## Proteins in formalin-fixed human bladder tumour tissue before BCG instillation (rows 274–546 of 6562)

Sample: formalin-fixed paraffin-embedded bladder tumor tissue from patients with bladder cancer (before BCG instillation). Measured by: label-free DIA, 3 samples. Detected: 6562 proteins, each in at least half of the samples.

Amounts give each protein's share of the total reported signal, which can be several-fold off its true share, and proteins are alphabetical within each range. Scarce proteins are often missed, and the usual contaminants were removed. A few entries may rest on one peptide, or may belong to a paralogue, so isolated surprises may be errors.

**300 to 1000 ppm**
A2M
ACAA1
ACLY
ACTR3
AGR2
AHCY
AKR1A1
AKR1B10
ALYREF
ANXA11
ANXA6
ARHGDIA
ARL6IP5
ARPC2
ARPC3
ATAD3A
ATP5F1C
ATP5MG
ATP5PO
AZU1
BGN
BLVRB
BTBD18
C3
CALR
CAND1
CAP1
CAPNS2
CAT
CBR1
CBR3
CCAR2
CCT3
CCT7
CLC
COPA
CORO1A
COX4I1
COX6B1
COX7A2
CPNE1
CRABP2
CSRP1
CTNND1
CTSB
CTTN
CYB5R3
DARS1
DCN
DHX9
DIAPH1
ECH1
ECHS1
EEF1B2
EIF4A3
EIF5A
ERH
ETFB
ETHE1
EZR
F13A1
FBLN1
FLNB
FUBP1
FUCA1
FUS
G3BP1
G6PD
GLUD1
GPD2
GSN
GSTM2
GSTM3
GSTO1
H1-10
HADHA
HLA-B
HLA-DRA
HMGB1
HNRNPF
HP1BP3
HPGD
HSD17B10
HSD17B4
HSPE1
IGKV3-15
IGKV3D-11/IGKV3-11
IPO7
IQGAP1
KHSRP
KRT18
LAMP1
LAMP2
LAP3
LASP1
LCN2
LCP1
LGALS3
LGALS3BP
LYZ
MAL2
MAN2C1
MAOA
MAPK1
MGST1
MVP
MX2
MYH10
MYH11
NAGK
NIBAN2
NLRP13
NONO
OGN
P0DOX6 – Immunoglobulin mu heavy chain
PA2G4
PABPC1
PADI3
PARK7
PDCD6
PDIA4
PDLIM1
PGLS
PGRMC2
PPP1CC
PPP2CB
PRELP
PRKCSH
PRMT1
PRTN3
PRXL2A
PSAP
PSMD1
PSME1
PTGES3
PTMA
RAB14
RAB1B
RAP1B
RHOC
RNH1
RPL15
RPL17
RPL18A
RPL19
RPL21
RPL28
RPL3
RPL32
RPL34
RPL35
RPL38
RPL5
RPLP2
RPS11
RPS15A
RPS20
RPS28
RPS4X
RTN4
RUVBL2
S100A14
SCARB2
SELENBP1
SERBP1
SERPINA1
SERPINA3
SERPINB6
SERPINC1
SET
SLC25A24
SND1
SNRNP70
SNRPB
SNRPD1
SNRPE
SOD2
SRI
SRSF2
SSR1
SSR4
STAT1
STMN1
SYPL1
TCP1
THY1
TLN1
TMEM109
TPM1
TPSB2/TPSAB1
TRIM28
TUBA1C
TXNDC5
UBA1
UBE2N
UBE2V1
UGP2
VAPA
VAT1
VCL
VDAC2
VPS26A
VWA1
YBX1
YWHAQ
ZNF444

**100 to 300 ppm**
AAAS
AK2
ALDH9A1
APEX1
ARHGDIB
ATP1A1
C1QBP
C4A
CAPNS1
CAPZB
CEP72
COMT
COPB2
CORO1B
COX6C
CPNE3
DDX17
DECR1
DNM2
EFTUD2
EHD4
ELANE
ESYT1
ETFA
FBP1
GSTK1
H1-4
H2BC1
HMGA1
HSPG2
IGHM
LMNB2
LYPLA1
MX1
NAMPT
NCL
NDUFA4
NDUFS3
NSF
PAFAH1B2
PAFAH1B3
PDLIM7
PLD3
PPP2R1A
PRKDC
PSMA4
PSMA6
PSMD11
PYGB
RBBP4
RCC2
RPS23
SEC22B
SEPTIN9
SHMT2
SRSF4
SSB
STOM
TMEM33
TMEM41B
TMPO
TST
TUBB6
TYMP
UQCRC2
VTA1
XRCC5